## SCPEP1, Carboxypeptidase, Macaca mulatta [H9F6X6]

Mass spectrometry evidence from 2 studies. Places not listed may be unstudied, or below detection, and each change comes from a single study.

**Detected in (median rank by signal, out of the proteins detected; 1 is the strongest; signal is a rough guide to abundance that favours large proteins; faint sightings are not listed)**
* thyroid gland [no. 150 of 5000 (1 study)]
* seminal plasma [no. 120 of 1600 (1 study)]
* adrenal gland [no. 470 of 7100 (1 study)]
* kidney [no. 1300 of 5900 (1 study)]
* duodenum [no. 2000 of 5900 (1 study)]
* spleen [no. 2500 of 6400 (1 study)]
* cecum [no. 2900 of 6500 (1 study)]
* ileocecum [no. 2700 of 5300 (1 study)]
* lung [no. 3100 of 6200 (1 study)]
* aortic arch [no. 2800 of 4800 (1 study)]
* liver [no. 2900 of 4900 (1 study)]
* pituitary gland [no. 3600 of 7200 (1 study)]
* stomach [no. 3800 of 6600 (1 study)]
* fallopian tube [no. 3800 of 6400 (1 study)]